## WDR1 WD repeat-containing protein 1 in Bos taurus

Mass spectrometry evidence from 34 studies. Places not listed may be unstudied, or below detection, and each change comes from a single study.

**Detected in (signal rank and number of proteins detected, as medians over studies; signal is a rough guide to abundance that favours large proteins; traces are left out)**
- peripheral blood lymphocytes — no. 65 of 1900 (1 study)
- granulosa cells — no. 140 of 4100 (1 study)
- arcuate nucleus — no. 150 of 4300 (1 study)
- MDBK cells — no. 130 of 3100 (1 study)
- MDBK cells (Bos taurus with Caprine alphaherpesvirus 1) — no. 130 of 3100 (1 study)
- anterior pituitary — no. 150 of 3800 (1 study)
- rumen epithelium — no. 140 of 3000 (1 study)
- oocytes — no. 80 of 840 (1 study)
- endometrial epithelial cells — no. 150 of 1700 (1 study)
- kidney — no. 320 of 5200 (1 study)
- myoblasts — no. 320 of 4800 (1 study)
- testis — no. 310 of 4400 (1 study)
- milk somatic cells — no. 190 of 1500 (1 study)
- skeletal muscle — no. 150 of 940 (1 study)
- corpus luteum — no. 210 of 1700 (1 study)
- submandibular gland — no. 320 of 3100 (1 study)
- longissimus thoracis muscle — no. 170 of 600 (1 study)
- vitreous humor — no. 280 of 1200 (1 study)
- blood serum — no. 180 of 400 (1 study)
- embryo — no. 440 of 1700 (1 study)
- blastocyst — no. 510 of 2200 (2 studies, 270 to 740)
- liver — no. 320 of 720 (1 study)
- cerebral cortex — no. 460 of 1200 (1 study)
- 8-12 cell embryo — no. 540 of 1600 (1 study)
- 4-6 cell embryo — no. 650 of 1600 (1 study)
- cumulus cells — no. 800 of 2100 (1 study)
- sperm — no. 1600 of 2500 (1 study)

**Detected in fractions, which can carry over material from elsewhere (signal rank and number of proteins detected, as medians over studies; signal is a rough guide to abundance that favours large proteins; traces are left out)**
- fetal bovine serum, small extracellular vesicles — no. 150 of 800 (1 study)
- lens cortex, insoluble fraction — no. 200 of 1200 (1 study)
- vitreous humor, extracellular vesicles — no. 180 of 970 (1 study)
- blood serum, filter-retained particles — no. 190 of 1100 (1 study)
- seminal plasma, extracellular vesicles — no. 250 of 1800 (1 study)
- ovarian medulla, decellularized extracellular matrix — no. 290 of 2200 (1 study)
- lens cortex, soluble fraction — no. 200 of 710 (1 study)
- ovarian cortex, decellularized extracellular matrix — no. 330 of 1900 (1 study)
- BL20 cells, extracellular vesicles (Bos taurus with Theileria annulata) — no. 220 of 810 (1 study)
- oviduct, decellularized extracellular matrix — no. 410 of 2500 (1 study)
- uterine fluid, extracellular vesicles — no. 390 of 1600 (2 studies, 310 to 460)
- rod outer segments, membranes — no. 600 of 2900 (1 study)

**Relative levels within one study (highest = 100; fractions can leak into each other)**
- ovarian medulla decellularized extracellular matrix 100, ovarian cortex decellularized extracellular matrix 68, oviduct decellularized extracellular matrix 62, endometrium decellularized extracellular matrix 34

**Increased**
- corpus luteum of German Fleckvieh dairy cows; estrous cycle day >18 vs day 13-17 (regression): 2.2× (n=8)
- small extracellular vesicles isolated by ultracentrifugation from foetal bovine serum; heat inactivation after EV depletion vs no heat inactivation: 2.3× (n=3)
- small extracellular vesicles isolated by ultracentrifugation from foetal bovine serum; heat inactivation after EV depletion vs heat inactivation before EV depletion: 2.2× (n=3)

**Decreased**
- corpus luteum of German Fleckvieh dairy cows; estrous cycle day 8-12 vs day 5-7: 1.6× (n=8)

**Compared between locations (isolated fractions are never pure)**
- Bos taurus decellularized extracellular matrix; endometrium vs oviduct: 1.8× lower (n=10)